## LOC100781418 Citrate synthase, Glycine max

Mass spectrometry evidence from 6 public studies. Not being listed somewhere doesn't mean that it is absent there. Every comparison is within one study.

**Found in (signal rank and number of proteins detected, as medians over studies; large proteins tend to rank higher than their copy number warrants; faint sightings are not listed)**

- root  no. 330 of 5500 (1 study)
- leaf  no. 390 of 4500 (2 studies, 350 to 430)
- radicle  no. 380 of 3100 (1 study)
- alternative protein food  no. 950 of 4300 (1 study)
- seed  no. 1400 of 3500 (1 study)